## Mus musculus Etfb (Electron transfer flavoprotein subunit beta) (entries 1 to 292 of 584)

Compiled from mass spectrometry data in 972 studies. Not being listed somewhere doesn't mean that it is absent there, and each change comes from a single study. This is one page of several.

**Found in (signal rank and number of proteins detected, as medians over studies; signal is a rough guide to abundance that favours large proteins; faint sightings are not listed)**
- brown adipose tissue  rank 17 of 3800 (12 studies, middle half 12 to 34)
- kidney tubules  rank 26 of 6100 (2 studies, 18 to 34)
- adipose tissue  rank 32 of 6500 (1 study)
- type II pneumocytes  rank 24 of 1600 (1 study)
- muscle-tendon junction  rank 35 of 3400 (1 study)
- left ventricle  rank 41 of 4600 (7 studies, 7 to 54)
- right ventricle  rank 42 of 4800 (4 studies, 28 to 43)
- blood myeloid cells  rank 56 of 6000 (1 study)
- left atrium  rank 56 of 5300 (2 studies, 46 to 66)
- heart  rank 46 of 3300 (40 studies, middle half 32 to 80)
- right atrium  rank 61 of 5500 (2 studies, 43 to 79)
- subcutaneous white adipose tissue  rank 68 of 6100 (3 studies, 49 to 93)
- kidney  rank 62 of 4800 (28 studies, middle half 49 to 95)
- heart left ventricle  rank 46 of 2500 (8 studies, middle half 38 to 78)
- heart infarct border zone  rank 49 of 2900 (1 study)
- hepatocytes  rank 58 of 3900 (5 studies, 22 to 260)
- gonadal adipose tissue  rank 80 of 6400 (1 study)
- intestinal epithelial cells  rank 96 of 7300 (1 study)
- liver  rank 79 of 4300 (99 studies, middle half 53 to 130)
- kidney cortex  rank 50 of 1700 (2 studies, 32 to 68)
- small intestine epithelium  rank 82 of 4200 (2 studies, 79 to 86)
- stomach  rank 110 of 7700 (3 studies, 100 to 280)
- gonadal white adipocytes  rank 110 of 7600 (1 study)
- primary hepatocytes  rank 94 of 4900 (2 studies, 73 to 110)
- soleus muscle  rank 80 of 3500 (8 studies, middle half 70 to 99)
- liver-recruited macrophages  rank 98 of 4600 (1 study)
- glomerulus  rank 95 of 4200 (5 studies, 79 to 230)
- splenic red pulp macrophages  rank 120 of 6400 (1 study)
- cardiomyocytes  rank 58 of 1600 (4 studies, 12 to 71)
- abscess interface (Mus musculus with Staphylococcus aureus)  rank 72 of 2200 (1 study)
- visceral adipose tissue  rank 130 of 6300 (2 studies, 120 to 150)
- heart endothelial cells  rank 51 of 820 (1 study)
- Y1 cells  rank 100 of 3400 (1 study)
- submandibular gland  rank 120 of 3900 (1 study)
- subcutaneous adipose tissue  rank 150 of 6200 (2 studies, 86 to 220)
- gastric epithelial cells  rank 130 of 4400 (1 study)
- kidney (Mus musculus with Mouse kidney parvovirus)  rank 90 of 2100 (1 study)
- kidney abscess (Mus musculus with Staphylococcus aureus)  rank 93 of 2100 (1 study)
- skeletal muscle endothelial cells  rank 58 of 810 (1 study)
- reprogrammed hepatocytes  rank 130 of 3800 (1 study)
- brain endothelial cells  rank 120 of 3100 (7 studies, 82 to 250)
- colon epithelial cells  rank 150 of 4700 (5 studies, 67 to 800)
- midbrain  rank 150 of 5100 (1 study)
- glomeruli  rank 210 of 9700 (1 study)
- large intestine  rank 180 of 7300 (1 study)
- kidney glomerulus  rank 200 of 8800 (1 study)
- colon absorptive progenitor cells  rank 90 of 1600 (1 study)
- aorta  rank 120 of 2800 (6 studies, 66 to 630)
- gastrocnemius muscle  rank 110 of 2300 (8 studies, middle half 91 to 150)
- thoracic aorta  rank 150 of 4400 (2 studies, 92 to 210)
- extensor digitorum longus muscle  rank 140 of 3400 (2 studies, 110 to 170)
- hepatoma cells  rank 220 of 8600 (1 study)
- epididymal white adipose tissue  rank 170 of 4800 (5 studies, 80 to 360)
- colon secretory progenitor cells  rank 83 of 1100 (1 study)
- muscle  rank 150 of 3500 (3 studies, 130 to 180)
- diaphragm  rank 200 of 6100 (1 study)
- colon crypt stem cells  rank 100 of 1600 (1 study)
- skeletal muscle  rank 140 of 3000 (18 studies, middle half 120 to 190)
- sublingual gland  rank 170 of 3900 (1 study)
- colon enterocytes  rank 100 of 1500 (1 study)
- GT1-7 cells  rank 160 of 3700 (1 study)
- proximal colon  rank 220 of 5900 (1 study)
- mini-oocytes  rank 220 of 6000 (1 study)
- trachea  rank 100 of 1300 (1 study)
- tibialis anterior muscle  rank 130 of 1900 (4 studies, 67 to 140)
- ovary  rank 250 of 6900 (2 studies, 160 to 330)
- pancreatic islets  rank 230 of 5500 (7 studies, 94 to 340)
- rectus femoris muscle  rank 160 of 2700 (1 study)
- triceps brachii muscle  rank 140 of 2000 (1 study)
- peritoneal macrophages  rank 270 of 6800 (1 study)
- cecum  rank 210 of 4200 (1 study)
- blastocyst  rank 220 of 4200 (5 studies, 130 to 430)
- 3T3-L1 adipocytes  rank 180 of 3000 (1 study)
- distal colon  rank 270 of 6000 (1 study)
- circle of Willis  rank 220 of 4000 (1 study)
- thymus  rank 310 of 7800 (3 studies, 120 to 460)
- pancreas  rank 240 of 4800 (4 studies, 200 to 410)
- alveolar type 2 cells  rank 220 of 3700 (1 study)
- colon epithelium (Mus musculus with Citrobacter rodentium)  rank 280 of 6300 (1 study)
- cardiac outflow tract  rank 280 of 6200 (1 study)
- pancreatic beta cells  rank 190 of 2700 (2 studies, 180 to 200)
- cancer-associated fibroblasts  rank 280 of 5500 (1 study)
- MEF cells  rank 270 of 5100 (1 study)
- small intestine  rank 270 of 5200 (3 studies, 56 to 440)
- hematopoietic progenitor cells  rank 320 of 6600 (1 study)
- lymph node fibroblastic reticular cells  rank 210 of 2800 (1 study)
- Neuro-2a cells  rank 290 of 5200 (4 studies, 260 to 480)
- lung  rank 300 of 5400 (20 studies, middle half 200 to 460)
- jejunum  rank 270 of 4500 (4 studies, 150 to 1600)
- cultured microglia  rank 350 of 7000 (1 study)
- dorsal root ganglion  rank 370 of 7900 (3 studies, 360 to 510)
- prostate  rank 240 of 3100 (2 studies, 180 to 290)
- intestine  rank 340 of 6000 (4 studies, 190 to 400)
- IMG microglial cells  rank 390 of 7700 (2 studies, 300 to 480)
- back skin  rank 260 of 3600 (1 study)
- colon tuft cells  rank 130 of 830 (1 study)
- lung endothelial cells  rank 140 of 900 (1 study)
- microglia  rank 350 of 6000 (9 studies, middle half 300 to 370)
- flexor digitorum brevis muscle  rank 180 of 1700 (1 study)
- Renca cells  rank 140 of 920 (1 study)
- C2C12 myotubes  rank 280 of 3700 (4 studies, 160 to 360)
- J774A.1 cells  rank 350 of 5900 (1 study)
- Purkinje cells  rank 240 of 2600 (1 study)
- C2C12 cells  rank 390 of 7200 (1 study)
- forebrain  rank 320 of 4700 (2 studies, 240 to 400)
- alveolar macrophages  rank 300 of 4000 (1 study)
- tenocytes  rank 380 of 6200 (1 study)
- aortic arch  rank 200 of 1700 (3 studies, 140 to 360)
- bone marrow-derived dendritic cells (Mus musculus with Murine coronavirus)  rank 240 of 2600 (1 study)
- bEnd.3 cells  rank 350 of 5300 (2 studies, 340 to 360)
- spleen B cells  rank 370 of 5900 (2 studies, 350 to 390)
- podocytes  rank 360 of 5500 (2 studies, 290 to 430)
- astrocytes  rank 400 of 6800 (2 studies, 100 to 700)
- natural killer cells  rank 330 of 4600 (2 studies, 230 to 430)
- gonadal white adipose tissue  rank 160 of 1000 (1 study)
- quadriceps muscle  rank 280 of 3100 (3 studies, 130 to 300)
- mesangial cells  rank 290 of 3500 (1 study)
- pluripotent stem cells  rank 420 of 7000 (1 study)
- cortical cultures (Mus musculus with Human alphaherpesvirus 1)  rank 320 of 4100 (1 study)
- intestinal organoids  rank 340 of 4600 (3 studies, 98 to 410)
- peritoneal mast cells  rank 340 of 4700 (1 study)
- sciatic nerve  rank 410 of 6400 (5 studies, 190 to 1000)
- colonic mucus  rank 200 of 1500 (1 study)
- skeletal muscle fibers  rank 200 of 1500 (3 studies, 55 to 280)
- hippocampal neurons  rank 450 of 7300 (2 studies, 360 to 530)
- Ba/F3 cells  rank 370 of 4900 (3 studies, 280 to 650)
- immortalized bone marrow-derived macrophages  rank 350 of 4400 (5 studies, 320 to 1800)
- peritoneal exudate cells  rank 370 of 4700 (1 study)
- pelvis  rank 420 of 6100 (1 study)
- Hoxb8-derived macrophages  rank 380 of 5100 (2 studies, 310 to 460)
- ear dermis  rank 240 of 2000 (1 study)
- bone marrow  rank 360 of 4400 (4 studies, 280 to 650)
- lung tumor  rank 390 of 5000 (2 studies, 290 to 480)
- bone marrow-derived dendritic cells  rank 300 of 2900 (2 studies, 220 to 370)
- RAW264.7 cells  rank 340 of 3800 (6 studies, 270 to 410)
- MIN6 cells  rank 420 of 5600 (2 studies, 250 to 580)
- calvarial osteoblasts  rank 390 of 4800 (1 study)
- neuroblastoma tumor  rank 520 of 8200 (2 studies, 400 to 640)
- marginal zone B cells  rank 400 of 4900 (1 study)
- splenic marginal zone B cells  rank 410 of 4900 (1 study)
- hematopoietic stem cells  rank 230 of 1500 (3 studies, 180 to 300)
- spleen  rank 470 of 6600 (11 studies, middle half 320 to 620)
- leukemia stem cells  rank 460 of 6100 (2 studies, 390 to 520)
- brainstem  rank 410 of 5000 (2 studies, 400 to 430)
- pulmonary artery smooth muscle cells  rank 280 of 2200 (1 study)
- colon  rank 350 of 3400 (11 studies, middle half 250 to 380)
- superior mesenteric artery  rank 300 of 2400 (1 study)
- MutuDC cells  rank 490 of 6400 (1 study)
- forearm bone  rank 490 of 6400 (1 study)
- NIH-3T3 cells  rank 400 of 4300 (9 studies, middle half 390 to 570)
- Pfa1 cells  rank 400 of 4100 (1 study)
- macrophages  rank 460 of 5500 (2 studies, 350 to 570)
- BMA3.1A7 cells  rank 460 of 5500 (1 study)
- muscle stem cells  rank 480 of 5900 (2 studies, 140 to 820)
- ventral tegmental area  rank 360 of 3200 (1 study)
- cerebellum  rank 380 of 3500 (12 studies, middle half 320 to 460)
- CGR8 cells  rank 490 of 6000 (1 study)
- cerebral microvessels  rank 300 of 2300 (1 study)
- aortic root  rank 320 of 2400 (1 study)
- paw skin  rank 530 of 6900 (2 studies, 440 to 630)
- glomerular endothelial cells  rank 400 of 4000 (1 study)
- activated splenocytes  rank 460 of 5000 (1 study)
- lacrimal gland  rank 250 of 1500 (1 study)
- blood progenitor cells  rank 590 of 8300 (1 study)
- NCU10K cells  rank 390 of 3600 (1 study)
- CD8+ T cells  rank 520 of 6500 (15 studies, middle half 450 to 620)
- mIMCD-3 cells  rank 470 of 5100 (2 studies, 460 to 470)
- cortical astrocytes  rank 410 of 3900 (2 studies, 220 to 600)
- cochlea  rank 240 of 1300 (1 study)
- germinal vesicle oocytes  rank 410 of 3800 (2 studies, 340 to 470)
- pancreatic cancer organoids  rank 470 of 5100 (1 study)
- T cells  rank 470 of 5100 (4 studies, 340 to 810)
- γδT17 cells  rank 520 of 6100 (1 study)
- cytotoxic T cells  rank 540 of 6600 (5 studies, 470 to 680)
- spinal cord  rank 380 of 3300 (6 studies, 190 to 440)
- activated CD4+ T cells  rank 460 of 4600 (2 studies, 430 to 480)
- suprachiasmatic nucleus  rank 260 of 1500 (1 study)
- frontal cortex  rank 450 of 4200 (3 studies, 410 to 680)
- preCFU-E bone marrow progenitors  rank 460 of 4400 (1 study)
- bone marrow-derived macrophages  rank 430 of 3600 (13 studies, middle half 340 to 660)
- B cells  rank 560 of 6000 (3 studies, 490 to 2100)
- femur  rank 440 of 3700 (2 studies, 420 to 450)
- activated B cells  rank 640 of 7800 (2 studies, 550 to 720)
- BV-2 cells  rank 570 of 6000 (5 studies, 240 to 990)
- EpH4 cells  rank 310 of 1800 (1 study)
- fibroblasts  rank 590 of 6400 (2 studies, 510 to 660)
- corpus callosum  rank 530 of 5100 (2 studies, 470 to 590)
- skin fibroblasts  rank 540 of 5400 (1 study)
- NSC-34 cells  rank 590 of 6300 (1 study)
- fetal liver HSPCs  rank 460 of 3800 (1 study)
- back skin dermis  rank 320 of 1900 (1 study)
- hypothalamus  rank 460 of 3900 (9 studies, middle half 440 to 540)
- CD4+ T cells  rank 580 of 6100 (9 studies, middle half 430 to 630)
- liver sinusoidal endothelial cells  rank 600 of 6500 (1 study)
- cortex  rank 430 of 3400 (4 studies, 360 to 770)
- primary myoblasts  rank 530 of 5000 (2 studies, 520 to 540)
- bone marrow pro/pre-B cells  rank 480 of 4200 (1 study)
- AML12 cells  rank 480 of 4100 (3 studies, 310 to 960)
- Hoxb8 progenitor cells  rank 520 of 4800 (1 study)
- kidney medullary cells  rank 490 of 4200 (1 study)
- small cell lung cancer cells  rank 570 of 5700 (1 study)
- neural stem cells  rank 460 of 3600 (4 studies, 230 to 1200)
- KPK cells  rank 460 of 3700 (1 study)
- pancreatic epithelial cells  rank 560 of 5400 (1 study)
- preMegE bone marrow progenitors  rank 500 of 4200 (1 study)
- embryonic fibroblasts  rank 530 of 4800 (26 studies, middle half 410 to 720)
- naive CD8+ T cells  rank 530 of 4700 (2 studies, 500 to 560)
- osteoclasts  rank 460 of 3400 (1 study)
- cecal submucosal edema  rank 360 of 2100 (1 study)
- preosteoclasts  rank 590 of 5600 (1 study)
- dentate gyrus  rank 490 of 3800 (2 studies, 300 to 680)
- skin  rank 410 of 2600 (4 studies, 370 to 570)
- LM3 cells  rank 600 of 5800 (1 study)
- KP-1 cells  rank 480 of 3600 (1 study)
- AML cells  rank 600 of 5600 (1 study)
- spleen T cells  rank 460 of 3300 (1 study)
- primary neurons  rank 570 of 5000 (2 studies, 410 to 740)
- lung neutrophils  rank 510 of 4000 (2 studies, 300 to 730)
- prefrontal cortex  rank 610 of 5600 (4 studies, 480 to 1000)
- embryonic cerebral cortex  rank 640 of 6200 (2 studies, 560 to 720)
- immortalized macrophages  rank 480 of 3400 (2 studies, 470 to 500)
- mast cells  rank 670 of 6600 (1 study)
- pancreatic cancer cells  rank 700 of 7100 (1 study)
- Paneth cells  rank 560 of 4600 (1 study)
- calvaria  rank 560 of 4600 (1 study)
- cortical thymic epithelial cells  rank 450 of 2900 (1 study)
- olfactory bulb  rank 510 of 3600 (3 studies, 350 to 620)
- Paneth cells (Mus musculus with Salmonella enterica)  rank 570 of 4600 (1 study)
- striatum  rank 580 of 4700 (11 studies, middle half 490 to 690)
- neural retina  rank 670 of 6200 (2 studies, 570 to 780)
- testis  rank 590 of 4800 (10 studies, middle half 340 to 820)
- tendon  rank 470 of 3000 (2 studies, 51 to 900)
- small mesenteric artery  rank 290 of 1100 (1 study)
- brain  rank 600 of 4400 (47 studies, middle half 460 to 720)
- hippocampus  rank 580 of 4100 (47 studies, middle half 420 to 720)
- cortical cultures  rank 470 of 2700 (2 studies, 320 to 620)
- embryonic stem cells  rank 640 of 4900 (26 studies, middle half 480 to 850)
- cortical GFP-negative cells  rank 570 of 3900 (2 studies, 550 to 590)
- colon (Mus musculus with Citrobacter rodentium)  rank 630 of 4700 (1 study)
- naive CD4+ T cells  rank 540 of 3500 (4 studies, 490 to 810)
- N9 microglia  rank 740 of 6300 (1 study)
- spinal cord stem cell cultures  rank 650 of 4900 (1 study)
- bone marrow neutrophils  rank 570 of 3700 (4 studies, 410 to 790)
- hippocampal CA pyramidal cell layer  rank 570 of 3800 (1 study)
- cortico-hippocampal neurons  rank 580 of 3800 (1 study)
- bone marrow monocytes  rank 600 of 4100 (1 study)
- MH22a cells  rank 750 of 6300 (1 study)
- MII oocytes  rank 680 of 5200 (3 studies, 510 to 1100)
- thalamus  rank 690 of 5200 (2 studies, 530 to 840)
- pericytes  rank 680 of 5000 (1 study)
- feces (microbial community with Mus musculus)  rank 170 of 310 (1 study)
- forepaw  rank 580 of 3500 (1 study)
- morula  rank 480 of 2400 (4 studies, 330 to 570)
- carotid artery  rank 170 of 300 (1 study)
- anterior presomitic mesoderm  rank 860 of 7500 (1 study)
- iKras PDAC cells  rank 710 of 5100 (1 study)
- inhibitory forebrain neurons  rank 610 of 3800 (1 study)
- T-cell blasts  rank 640 of 4100 (1 study)
- renal proximal tubule cells  rank 450 of 2000 (1 study)
- B16-F10 cells  rank 860 of 7400 (1 study)
- oocytes  rank 450 of 2000 (9 studies, middle half 310 to 830)
- gastruloids  rank 710 of 5000 (1 study)
- somites  rank 870 of 7500 (1 study)
- blood basophils  rank 620 of 3700 (1 study)
- ileum  rank 400 of 1600 (3 studies, 380 to 430)
- spinal cord macrophages  rank 930 of 8400 (1 study)
- pre-B cells  rank 560 of 3000 (2 studies, 440 to 670)
- nucleus accumbens  rank 420 of 1700 (4 studies, 290 to 540)
- sperm  rank 670 of 4200 (3 studies, 380 to 790)
- lung adenocarcinoma cells  rank 770 of 5500 (1 study)
- cortical neurons  rank 730 of 4900 (9 studies, middle half 710 to 900)
- induced regulatory T cells  rank 650 of 3800 (1 study)
- spinal cord neural stem cells  rank 780 of 5400 (1 study)
- cerebral cortex  rank 720 of 4500 (15 studies, middle half 580 to 890)
- posterior presomitic mesoderm  rank 920 of 7400 (1 study)
- late 1-cell embryo  rank 780 of 5200 (2 studies, 470 to 1100)
- B16 cells  rank 800 of 5600 (1 study)
- Hoxb8-FL cells  rank 550 of 2600 (1 study)
- RAW264.7 cells (Mus musculus with Streptococcus suis)  rank 580 of 2800 (1 study)
- embryo head  rank 940 of 7400 (1 study)
- full-grown oocytes  rank 620 of 3200 (2 studies)
- CT26 cells  rank 520 of 2100 (1 study)
- hepatocellular carcinoma tumor  rank 370 of 1100 (1 study)
- late 2-cell embryo  rank 810 of 5200 (2 studies, 460 to 1200)
- dentate gyrus granule cell layer  rank 690 of 3700 (1 study)
- cardiac endothelial cells  rank 520 of 2100 (1 study)
- oocytes and preimplantation embryos  rank 590 of 2600 (1 study)
- medial prefrontal cortex  rank 570 of 2400 (1 study)
- cultured hippocampal neurons  rank 770 of 4400 (1 study)
- lens  rank 640 of 3100 (2 studies, 640 to 650)
- lineage-negative bone marrow cells  rank 740 of 4000 (1 study)
- embryo  rank 870 of 5400 (2 studies, 600 to 1100)